**Sus scrofa Small nuclear ribonucleoprotein Sm D3 (SNRPD3)**

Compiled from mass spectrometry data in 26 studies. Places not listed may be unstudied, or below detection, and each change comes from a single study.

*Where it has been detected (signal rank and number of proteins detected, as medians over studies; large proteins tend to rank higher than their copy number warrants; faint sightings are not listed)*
- pancreatic ductal organoids	#200 of 8300 (1 study)
- pancreas	#410 of 6500 (2 studies, 240 to 580)
- right atrium	#400 of 5200 (1 study)
- proximal colon	#350 of 3500 (1 study)
- left atrium	#450 of 5200 (1 study)
- left ventricle	#450 of 5000 (1 study)
- liver	#480 of 5600 (1 study)
- right ventricle	#460 of 5000 (1 study)
- lung	#570 of 4200 (2 studies, 290 to 840)
- lung	#620 of 4600 (1 study)
- cecum	#560 of 3500 (1 study)
- stomach pylorus	#560 of 3000 (1 study)
- breast	#530 of 2200 (1 study)
- peripheral blood mononuclear cells	#650 of 2800 (1 study)
- airway leukocytes	#610 of 2400 (1 study)
- pituitary gland	#1000 of 6400 (1 study)
- glomerulus	#480 of 1400 (1 study)
- jejunum	#820 of 3500 (1 study)
- IPEC-J2 cells (Sus scrofa with Salmonella enterica)	#660 of 2100 (1 study)
- distal colon	#830 of 3200 (1 study)
- ileum	#980 of 3300 (1 study)
- endometrium	#1200 of 5100 (1 study)
- skeletal muscle	#990 of 3000 (1 study)
- kidney	#1100 of 3300 (1 study)
- IPEC-J2 cells	#900 of 2000 (1 study)
- stomach fundus	#990 of 2400 (1 study)
- lung upper lobe	#1100 of 2900 (1 study)
- heart left ventricle	#1200 of 3500 (1 study)
- duodenum	#1300 of 3500 (1 study)
- lung lower lobe	#1200 of 3200 (1 study)
- heart	#850 of 1400 (1 study)
- heart	#1100 of 2400 (1 study)
- anterior pituitary cells	#2300 of 6400 (1 study)
- granulosa cells	#1700 of 3700 (2 studies, 860 to 2600)
- artery	#1400 of 2100 (1 study)
- caudate nucleus	#2300 of 5100 (1 study)
- cerebral cortex	#2200 of 4600 (1 study)

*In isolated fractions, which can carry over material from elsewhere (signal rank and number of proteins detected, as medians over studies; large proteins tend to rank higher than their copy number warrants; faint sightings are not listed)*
- breast, decellularized extracellular matrix	#160 of 1300 (1 study)
- small intestine, decellularized extracellular matrix	#150 of 730 (1 study)
- stomach, decellularized extracellular matrix	#160 of 660 (1 study)